Arabidopsis thaliana PER52 – Peroxidase 52 [Q9FLC0]

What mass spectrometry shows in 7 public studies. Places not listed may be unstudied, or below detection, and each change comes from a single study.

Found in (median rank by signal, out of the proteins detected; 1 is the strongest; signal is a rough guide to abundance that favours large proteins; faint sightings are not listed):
- leaf	rank 2200 of 3700 (1 study)
- whole plant	rank 4000 of 7500 (2 studies, 2400 to 5500)

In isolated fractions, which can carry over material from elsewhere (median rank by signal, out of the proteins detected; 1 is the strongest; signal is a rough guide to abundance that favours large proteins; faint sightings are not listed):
- leaf apoplast, apoplastic fluid (Arabidopsis thaliana with Albugo candida)	rank 40 of 2000 (1 study)
- leaf apoplast, apoplastic fluid (Arabidopsis thaliana with Albugo laibachii)	rank 220 of 2000 (1 study)
- seedling, culture medium	rank 190 of 950 (2 studies, 16 to 360)
- leaf apoplast, apoplastic fluid	rank 280 of 1800 (1 study)

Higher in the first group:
- Albugo candida Nc2 infection (10 days) vs uninfected [apoplastic fluid from leaves of Arabidopsis thaliana]: 11-fold (n=3)
- snap33-1 mutant vs wild type [12-day-old Arabidopsis thaliana seedlings]: 26-fold (n=3)